== LOC106607754 – Protein LEG1 homolog in Salmo salar ==

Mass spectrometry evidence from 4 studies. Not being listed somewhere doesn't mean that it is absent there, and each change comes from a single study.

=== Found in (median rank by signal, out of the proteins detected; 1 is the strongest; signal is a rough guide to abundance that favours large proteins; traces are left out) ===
• blood plasma	#99 of 370 (1 study)
• blood serum	#130 of 440 (1 study)
• pituitary gland	#880 of 9400 (1 study)
• skin mucus	#420 of 860 (1 study)
• telencephalon	#1500 of 9700 (1 study)
• medulla oblongata	#1800 of 9100 (1 study)
• optic tectum	#1900 of 9400 (1 study)
• cerebellum	#2100 of 9300 (1 study)